LUZP4 – Leucine zipper protein 4 in Homo sapiens

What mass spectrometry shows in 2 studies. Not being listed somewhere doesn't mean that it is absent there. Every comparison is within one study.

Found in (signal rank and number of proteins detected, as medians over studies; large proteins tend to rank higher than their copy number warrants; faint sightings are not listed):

MO3.13 cells	no. 1200 of 2000 (1 study)
trophectoderm-like cells	no. 4100 of 8600 (1 study)

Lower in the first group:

2% DMSO vs N2B27 medium without DMSO [human naive pluripotent stem cells differentiated in 2D culture toward trophectoderm]: 1.5-fold